== TG 18:0_18:1_22:1 ==

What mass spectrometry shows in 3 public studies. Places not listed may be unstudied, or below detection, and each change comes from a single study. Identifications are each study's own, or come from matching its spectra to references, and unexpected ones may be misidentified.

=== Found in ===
  adrenal gland (Mus musculus) [1 study]
  brown adipose tissue (Mus musculus) [1 study]
  kidney (Mus musculus) [1 study]
  skeletal muscle (Mus musculus) [1 study]
  small intestine (Mus musculus) [1 study]
  testis (Mus musculus) [1 study]
  white adipose tissue (Mus musculus) [1 study]
  ear skin (Mus musculus) [1 study]
  perigonadal white adipose tissue (Mus musculus) [1 study]

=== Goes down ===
  Spade vs wild type at 10 weeks — ear skin of mice at 10 weeks of age — 19× (n=3)